Title: A0A3Q1LU84 (Ig-like domain-containing protein), Bos taurus

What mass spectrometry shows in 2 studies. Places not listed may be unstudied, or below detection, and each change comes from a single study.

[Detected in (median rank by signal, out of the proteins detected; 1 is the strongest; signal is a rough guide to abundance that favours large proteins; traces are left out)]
* blood plasma [no. 110 of 180 (1 study)]
* corpus luteum [no. 980 of 1700 (1 study)]

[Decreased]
* estrous cycle day 8-12 vs day 5-7 [corpus luteum of German Fleckvieh dairy cows]: quantified only in Day 5-7 (n=8)